**Daphnia magna Aminopeptidase W07G4.4 (APZ42_013202)**

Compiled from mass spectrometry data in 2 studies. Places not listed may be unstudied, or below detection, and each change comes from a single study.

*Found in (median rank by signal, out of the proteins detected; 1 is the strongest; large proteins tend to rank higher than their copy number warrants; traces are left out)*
- gut: #150 of 5000 (1 study)
- whole body: #340 of 4400 (1 study)
- whole organism: #410 of 2300 (1 study)